Chlorocebus sabaeus TRMT1, tRNA (guanine(26)-N(2))-dimethyltransferase

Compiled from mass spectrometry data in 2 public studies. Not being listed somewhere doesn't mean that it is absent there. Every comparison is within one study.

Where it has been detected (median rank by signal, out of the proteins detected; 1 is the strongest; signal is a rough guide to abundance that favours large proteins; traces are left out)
COS-7 cells | #2500 of 7900 (1 study)
Vero E6 cells (Chlorocebus sabaeus with Severe acute respiratory syndrome coronavirus 2) | #3000 of 6100 (1 study)
Vero E6 cells | #3000 of 6100 (1 study)